**Sus scrofa AMFR (E3 ubiquitin-protein ligase AMFR) [F1RF19]**

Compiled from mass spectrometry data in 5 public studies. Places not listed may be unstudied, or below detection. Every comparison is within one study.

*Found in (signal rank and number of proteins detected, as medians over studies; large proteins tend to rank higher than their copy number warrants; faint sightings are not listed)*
granulosa cells — no. 2700 of 4300 (1 study)
pancreas — no. 3700 of 6900 (1 study)
pancreatic ductal organoids — no. 4300 of 8300 (1 study)
liver — no. 3700 of 5600 (1 study)
anterior pituitary cells — no. 4200 of 6400 (1 study)